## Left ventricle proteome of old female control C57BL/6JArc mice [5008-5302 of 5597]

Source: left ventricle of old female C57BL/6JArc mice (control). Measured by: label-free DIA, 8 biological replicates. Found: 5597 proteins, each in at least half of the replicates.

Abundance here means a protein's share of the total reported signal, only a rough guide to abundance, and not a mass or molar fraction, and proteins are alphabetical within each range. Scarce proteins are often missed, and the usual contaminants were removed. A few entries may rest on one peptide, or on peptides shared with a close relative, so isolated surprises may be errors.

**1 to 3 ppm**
gene	protein
Abca6	ATP-binding cassette sub-family A member 6
Abca7	ATP-binding cassette sub-family A member 7
Abca8b	ABC-type organic anion transporter ABCA8B
Abi3	ABI gene family member 3
Abra	Actin-binding Rho-activating protein
Acbd6	Acyl-CoA-binding domain-containing protein 6
Ackr3	Atypical chemokine receptor 3
Acsl3	Fatty acid CoA ligase Acsl3
Agtpbp1	Cytosolic carboxypeptidase 1
Akap7	A-kinase anchor protein 7 isoform gamma
Akap8l	A-kinase anchor protein 8-like
Alg1	Chitobiosyldiphosphodolichol beta-mannosyltransferase
Ap4m1	AP-4 complex subunit mu-1
Apbb1ip	Amyloid beta A4 precursor protein-binding family B member 1-interacting protein
Apbb2	Amyloid beta precursor protein binding family B member 2
App	Amyloid-beta precursor protein
Arhgap12	Rho GTPase-activating protein 12
Arhgap27	Rho GTPase-activating protein 27
Arl15	ADP-ribosylation factor-like protein 15
Arl6	ADP-ribosylation factor-like protein 6
Arl6ip1	ADP-ribosylation factor-like protein 6-interacting protein 1
Arsa	Arylsulfatase A
Asb10	Ankyrin repeat and SOCS box protein 10
Aspa	Aspartoacylase
Atp12a	Potassium-transporting ATPase alpha chain 2
Atp1a3	Sodium/potassium-transporting ATPase subunit alpha-3
Birc2	Baculoviral IAP repeat-containing protein 2
C2cd5	C2 domain-containing protein 5
C9	Complement component C9
Calcrl	Calcitonin gene-related peptide type 1 receptor
Camk2b	Calcium/calmodulin-dependent protein kinase type II subunit beta
Camsap1	Calmodulin-regulated spectrin-associated protein 1
Carns1	Carnosine synthase 1
Casp8	Caspase-8
Ccdc40	Coiled-coil domain-containing protein 40
Cd2bp2	CD2 antigen cytoplasmic tail-binding protein 2
Cdc40	Pre-mRNA-processing factor 17
Cdk9	Cyclin-dependent kinase 9
Cdkn2aip	CDKN2A-interacting protein
Cers2	Ceramide synthase 2
Cfap210	Cilia- and flagella- associated protein 210
Cherp	Calcium homeostasis endoplasmic reticulum protein
Cirbp	Cold-inducible RNA-binding protein
Cmtm6	CKLF-like MARVEL transmembrane domain-containing protein 6
Cnot9	CCR4-NOT transcription complex subunit 9
Crybg3	Beta/gamma crystallin domain-containing protein 3
Cstf1	Cleavage stimulation factor subunit 1
Ctc1	CST complex subunit CTC1
Ctdp1	RNA polymerase II subunit A C-terminal domain phosphatase
Ctnnbip1	Beta-catenin-interacting protein 1
Ctnnbl1	Beta-catenin-like protein 1
Ctr9	RNA polymerase-associated protein CTR9 homolog
Cttnbp2nl	CTTNBP2 N-terminal-like protein
Cwc27	Spliceosome-associated protein CWC27 homolog
Cybc1	Cytochrome b-245 chaperone 1
Ddc	Aromatic-L-amino-acid decarboxylase
Ddhd2	Triacylglycerol hydrolase DDHD2
Dennd5b	DENN domain-containing protein 5B
Deptor	DEP domain-containing mTOR-interacting protein
Dgat1	Diacylglycerol O-acyltransferase 1
Dmxl1	DmX-like protein 1
Dnajc9	DnaJ homolog subfamily C member 9
Dph1	2-(3-amino-3-carboxypropyl)histidine synthase subunit 1
Dpp4	Dipeptidyl peptidase 4
Dpy19l1	Protein C-mannosyl-transferase DPY19L1
Dram2	DNA damage-regulated autophagy modulator protein 2
Dus3l	tRNA-dihydrouridine(47) synthase [NAD(P)(+)]-like
Ecscr	Endothelial cell-specific chemotaxis regulator
Ehbp1	EH domain-binding protein 1
Eipr1	EARP and GARP complex-interacting protein 1
Emilin2	EMILIN-2
Enpp3	Ectonucleotide pyrophosphatase/phosphodiesterase family member 3
Eogt	EGF domain-specific O-linked N-acetylglucosamine transferase
Erlec1	Endoplasmic reticulum lectin 1
Extl2	Exostosin-like 2
F13b	Coagulation factor XIII B chain
Fastkd5	FAST kinase domain-containing protein 5, mitochondrial
Fbxl20	F-box/LRR-repeat protein 20
Fbxo21	F-box only protein 21
Fcgr2	Low affinity immunoglobulin gamma Fc region receptor II
Fez2	Fasciculation and elongation protein zeta-2
Fgfr1op2	FGFR1 oncogene partner 2 homolog
Flcn	Folliculin
Folr2	Folate receptor beta
Foxo3	Forkhead box protein O3
Gabarap	Gamma-aminobutyric acid receptor-associated protein
Gak	Cyclin-G-associated kinase
Gas6	Growth arrest-specific protein 6
Gcc2	GRIP and coiled-coil domain-containing protein 2
Gemin5	Gem-associated protein 5
Ggact	Gamma-glutamylaminecyclotransferase
Ggcx	Vitamin K-dependent gamma-carboxylase
Gnb5	Guanine nucleotide-binding protein subunit beta-5
Golim4	Golgi integral membrane protein 4
Gp1ba	Platelet glycoprotein Ib alpha chain
Gpat4	Glycerol-3-phosphate acyltransferase 4
Gtf2a1	Transcription initiation factor IIA subunit 1
Gtf3c1	General transcription factor 3C polypeptide 1
Gtpbp4	GTP-binding protein 4
Gusb	Beta-glucuronidase
Heatr5a	HEAT repeat-containing protein 5A
Hgh1	Protein HGH1 homolog
Homer3	Homer protein homolog 3
Igsf1	Immunoglobulin superfamily member 1
Ikbip	Inhibitor of nuclear factor kappa-B kinase-interacting protein
Impdh1	Inosine-5'-monophosphate dehydrogenase 1
Irgm2	Immunity-related GTPase family M protein 2
Jmy	Junction-mediating and -regulatory protein
Kcnk3	Potassium channel subfamily K member 3
Kifc3	Kinesin-like protein KIFC3
L1cam	Neural cell adhesion molecule L1
Las1l	Ribosomal biogenesis protein LAS1L
Letmd1	LETM1 domain-containing protein 1
Lig3	DNA ligase 3
Llgl1	Lethal(2) giant larvae protein homolog 1
Lrch3	DISP complex protein LRCH3
Lrmda	Leucine-rich melanocyte differentiation-associated protein
Lrrc14b	Leucine-rich repeat-containing protein 14B
Ltn1	E3 ubiquitin-protein ligase listerin
Lysmd2	LysM and putative peptidoglycan-binding domain-containing protein 2
Mafg	Transcription factor MafG
Maged1	Melanoma-associated antigen D1
Magi3	Membrane-associated guanylate kinase, WW and PDZ domain-containing protein 3
Mcrip1	Mapk-regulated corepressor-interacting protein 1
Mfsd6	Major facilitator superfamily domain-containing protein 6
Mgrn1	E3 ubiquitin-protein ligase MGRN1
Micall1	MICAL-like protein 1
Micu1	Calcium uptake protein 1, mitochondrial
Mid1ip1	Mid1-interacting protein 1
Mon1a	Vacuolar fusion protein MON1 homolog A
Mrs2	Magnesium transporter MRS2 homolog, mitochondrial
Msto1	Protein misato homolog 1
Mt2	Metallothionein-2
Mthfd2l	Bifunctional methylenetetrahydrofolate dehydrogenase/cyclohydrolase 2, mitochondrial
Mtmr1	Phosphatidylinositol-3-phosphate phosphatase MTMR1
Mtmr6	Phosphatidylinositol-3,5-bisphosphate 3-phosphatase MTMR6
Napepld	N-acyl-phosphatidylethanolamine-hydrolyzing phospholipase D
Nat2	Arylamine N-acetyltransferase 2
Nat9	Alpha/beta-tubulin-N-acetyltransferase 9
Ncam1	Neural cell adhesion molecule 1
Ncbp3	Nuclear cap-binding protein subunit 3
Ncdn	Neurochondrin
Nck2	Cytoplasmic protein NCK2
Nckipsd	NCK-interacting protein with SH3 domain
Ndc1	Nucleoporin NDC1
Nelfa	Negative elongation factor A
Nelfb	Negative elongation factor B
Neurl2	Neuralized-like protein 2
Nf1	Neurofibromin
Ngrn	Neugrin
Nhp2	H/ACA ribonucleoprotein complex subunit 2
Nmd3	60S ribosomal export protein NMD3
Nostrin	Nostrin
Nppb	Natriuretic peptides B
Nsun6	tRNA (cytosine(72)-C(5))-methyltransferase NSUN6
Nt5m	5'(3')-deoxyribonucleotidase, mitochondrial
Ntan1	Protein N-terminal asparagine amidohydrolase
Nudt15	Nucleotide triphosphate diphosphatase NUDT15
Nup210	Nuclear pore membrane glycoprotein 210
Ogfod3	2-oxoglutarate and iron-dependent oxygenase domain-containing protein 3
Or1m1	Olfactory receptor 1M1
Ormdl1	ORM1-like protein 1
P01630	Ig kappa chain V-II region 7S34.1
P01674	Ig kappa chain V-III region PC 2154
P01819	Ig heavy chain V region MOPC 141
P18525	Ig heavy chain V region 5-84
P3h1	Prolyl 3-hydroxylase 1
Pafah2	Platelet-activating factor acetylhydrolase 2, cytoplasmic
Papss1	Bifunctional 3'-phosphoadenosine 5'-phosphosulfate synthase 1
Paqr9	Membrane progesterone receptor epsilon
Parp14	Protein mono-ADP-ribosyltransferase PARP14
Pbld2	Phenazine biosynthesis-like domain-containing protein 2
Pbx1	Pre-B-cell leukemia transcription factor 1
Pcid2	PCI domain-containing protein 2
Pcif1	mRNA (2'-O-methyladenosine-N(6)-)-methyltransferase
Pde8a	High affinity cAMP-specific and IBMX-insensitive 3',5'-cyclic phosphodiesterase 8A
Peak1	Inactive tyrosine-protein kinase PEAK1
Pes1	Pescadillo homolog
Pex12	Peroxisome assembly protein 12
Pex13	Peroxisomal membrane protein PEX13
Phf11	PHD finger protein 11
Phkg2	Phosphorylase b kinase gamma catalytic chain, liver/testis isoform
Pik3ip1	Phosphoinositide-3-kinase-interacting protein 1
Pik3r4	Phosphoinositide 3-kinase regulatory subunit 4
Pja2	E3 ubiquitin-protein ligase Praja-2
Plcb1	1-phosphatidylinositol 4,5-bisphosphate phosphodiesterase beta-1
Plscr4	Phospholipid scramblase 4
Plxdc2	Plexin domain-containing protein 2
Pno1	RNA-binding protein PNO1
Pold2	DNA polymerase delta subunit 2
Poldip3	Polymerase delta-interacting protein 3
Polr1c	DNA-directed RNA polymerases I and III subunit RPAC1
Ppfibp2	Liprin-beta-2
Ppm1j	Protein phosphatase 1J
Ppm1l	Protein phosphatase 1L
Ppp1r8	Nuclear inhibitor of protein phosphatase 1
Ppp1r9b	Neurabin-2
Ppp4r1	Serine/threonine-protein phosphatase 4 regulatory subunit 1
Ppp4r3a	Serine/threonine-protein phosphatase 4 regulatory subunit 3A
Prkag2	5'-AMP-activated protein kinase subunit gamma-2
Prpf38a	Pre-mRNA-splicing factor 38A
Psat1	Phosphoserine aminotransferase
Ptpn3	Tyrosine-protein phosphatase non-receptor type 3
Pxk	PX domain-containing protein kinase-like protein
Q8C5K5	Uncharacterized protein CXorf38 homolog
Qsox2	Sulfhydryl oxidase 2
R3hdm2	R3H domain-containing protein 2
Rab23	Ras-related protein Rab-23
Rab31	Ras-related protein Rab-31
Rab32	Ras-related protein Rab-32
Ranbp10	Ran-binding protein 10
Rapgef3	Rap guanine nucleotide exchange factor 3
Rasa3	Ras GTPase-activating protein 3
Rbm22	Pre-mRNA-splicing factor RBM22
Rbm26	RNA-binding protein 26
Rbm5	RNA-binding protein 5
Rbp7	Retinoid-binding protein 7
Reep1	Receptor expression-enhancing protein 1
Rft1	Man(5)GlcNAc(2)-PP-dolichol translocation protein RFT1
Rmc1	Regulator of MON1-CCZ1 complex
Rnaseh2c	Ribonuclease H2 subunit C
Rnf126	E3 ubiquitin-protein ligase RNF126
Rnf2	E3 ubiquitin-protein ligase RING2
Rps6ka2	Ribosomal protein S6 kinase alpha-2
Rps6ka4	Ribosomal protein S6 kinase alpha-4
Rrs1	Ribosome biogenesis regulatory protein homolog
Rusc1	AP-4 complex accessory subunit RUSC1
Ryr1	Ryanodine receptor 1
Scarb1	Scavenger receptor class B member 1
Scyl1	N-terminal kinase-like protein
Selenoh	Selenoprotein H
Sema7a	Semaphorin-7A
Sh2d4a	SH2 domain-containing protein 4A
Sh3bgrl2	SH3 domain-binding glutamic acid-rich-like protein 2
Slc25a26	Mitochondrial S-adenosylmethionine carrier protein
Slc39a14	Metal cation symporter ZIP14
Slc43a3	Equilibrative nucleobase transporter 1
Smg8	Nonsense-mediated mRNA decay factor SMG8
Sptlc1	Serine palmitoyltransferase 1
Srgap2	SLIT-ROBO Rho GTPase-activating protein 2
Srrm1	Serine/arginine repetitive matrix protein 1
Sting1	Stimulator of interferon genes protein
Stmp1	Short transmembrane mitochondrial protein 1
Stn1	CST complex subunit STN1
Sugp2	SURP and G-patch domain-containing protein 2
Sulf2	Extracellular sulfatase Sulf-2
Surf6	Surfeit locus protein 6
Syp	Synaptophysin
Syvn1	E3 ubiquitin-protein ligase synoviolin
Tab1	TGF-beta-activated kinase 1 and MAP3K7-binding protein 1
Tango6	Transport and Golgi organization protein 6 homolog
Tfeb	Transcription factor EB
Tgfbr3	Transforming growth factor beta receptor type 3
Tgoln1	Trans-Golgi network integral membrane protein 1
Thap11	THAP domain-containing protein 11
Thoc1	THO complex subunit 1
Thumpd3	tRNA (guanine(6)-N(2))-methyltransferase THUMP3
Tle5	TLE family member 5
Tm2d2	TM2 domain-containing protein 2
Tm4sf1	Transmembrane 4 L6 family member 1
Tmem129	E3 ubiquitin-protein ligase TM129
Tmem245	Transmembrane protein 245
Tmem87a	Transmembrane protein 87A
Tnip1	TNFAIP3-interacting protein 1
Tomm7	Mitochondrial import receptor subunit TOM7 homolog
Tor1b	Torsin-1B
Tp53rkb	EKC/KEOPS complex subunit Tp53rkb
Tpd52l1	Tumor protein D53
Tprkb	EKC/KEOPS complex subunit Tprkb
Traf2	TNF receptor-associated factor 2
Triap1	TP53-regulated inhibitor of apoptosis 1
Trim16	Tripartite motif-containing protein 16
Trim21	E3 ubiquitin-protein ligase TRIM21
Trir	Telomerase RNA component interacting RNase
Trmt2a	tRNA (uracil-5-)-methyltransferase homolog A
Tsc1	Hamartin
Tsc22d2	TSC22 domain family protein 2
Tspan4	Tetraspanin-4
Tspan7	Tetraspanin-7
Ttc5	Tetratricopeptide repeat protein 5
Tut7	Terminal uridylyltransferase 7
Ubap1	Ubiquitin-associated protein 1
Ubtd1	Ubiquitin domain-containing protein 1
Ugt1a7	UDP-glucuronosyltransferase 1A7
Unc45a	Protein unc-45 homolog A
Ushbp1	Harmonin-binding protein USHBP1
Vps50	Syndetin
Wbp4	WW domain-binding protein 4
Wdr18	WD repeat-containing protein 18
Wdr41	WD repeat-containing protein 41
Xab2	Pre-mRNA-splicing factor SYF1
Xpot	Exportin-T
Xrcc4	DNA repair protein XRCC4
Zcchc8	Zinc finger CCHC domain-containing protein 8
Znfx1	NFX1-type zinc finger-containing protein 1